Title: Protein STRICTOSIDINE SYNTHASE-LIKE 9 (SSL9), Arabidopsis thaliana

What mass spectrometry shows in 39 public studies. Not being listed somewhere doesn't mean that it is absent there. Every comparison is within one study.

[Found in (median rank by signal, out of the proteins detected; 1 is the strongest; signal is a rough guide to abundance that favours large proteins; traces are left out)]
- dry seed [rank 120 of 2800 (1 study)]
- seed [rank 130 of 1400 (3 studies, 100 to 410)]
- leaf trichomes [rank 200 of 940 (1 study)]
- root [rank 870 of 5700 (6 studies, 490 to 1700)]
- seedling [rank 1200 of 4000 (15 studies, middle half 1000 to 1500)]
- leaf [rank 1600 of 3700 (3 studies, 1100 to 2000)]
- shoot [rank 1900 of 4400 (5 studies, 790 to 2600)]
- seedling (Arabidopsis thaliana with Actinacidiphila cocklensis) [rank 1400 of 2400 (1 study)]
- cultured cells [rank 2000 of 4700 (2 studies, 1100 to 2900)]
- seedling (Arabidopsis thaliana with Actinacidiphila bryophytorum) [rank 1500 of 2400 (1 study)]
- leaf epidermis [rank 1800 of 3700 (1 study)]
- whole plant [rank 2300 of 4600 (3 studies, 910 to 6500)]

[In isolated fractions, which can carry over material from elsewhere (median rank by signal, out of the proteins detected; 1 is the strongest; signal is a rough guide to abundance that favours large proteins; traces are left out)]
- seed, polysomes [rank 54 of 5300 (1 study)]
- seed, monosomes [rank 180 of 6300 (1 study)]
- root, plasma membrane [rank 650 of 4800 (1 study)]

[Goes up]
- simultaneous copper and iron deficiency vs control [rosette leaves of hydroponically grown Arabidopsis thaliana Col-0 plants]: 1.6x (n=4)
- deg158 triple mutant vs wild type, normal light [leaves of 5-week-old Arabidopsis thaliana Col-0 plants]: 2x (n=4)
- 8 h high light vs normal light [leaves of 5-week-old Arabidopsis thaliana Col-0 plants]: 1.7x (n=4)
- Cvi-0 vs Col-0, imbibed seeds, monosomal fraction [seeds of Arabidopsis thaliana accession Cvi-0 vs seeds of Arabidopsis thaliana accession Col-0]: 6.5x (n=3)
- Cvi-0 vs Col-0, imbibed seeds, polysomal fraction [seeds of Arabidopsis thaliana accession Cvi-0 vs seeds of Arabidopsis thaliana accession Col-0]: 2x (n=3)
- lincomycin vs untreated, in Col-0 [6-day-old Arabidopsis thaliana Col-0 seedlings]: 1.6x (n=3)
- var1-1 mutant vs wild type, under cold stress at 12 °C [whole Arabidopsis thaliana plants]: 3.7x (n=3)

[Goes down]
- imbibed (48 h) vs after-ripened seeds, monosomal fraction [seeds of Arabidopsis thaliana accession Col-0]: 4.6x (n=3)
- nitrogen starvation vs control with nitrogen [Arabidopsis thaliana Col-0 plants]: 21x (n=4)
- nitrogen starvation vs control with nitrogen, in atg5 knockout [Arabidopsis thaliana plants]: 5.1x (n=4)
- nitrogen starvation vs control with nitrogen, in atg7 knockout [Arabidopsis thaliana plants]: 5x (n=4)

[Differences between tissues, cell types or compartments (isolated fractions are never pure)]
- purified trichomes vs trichome-depleted leaf [Arabidopsis thaliana]: quantified only in Purified trichomes (n=4)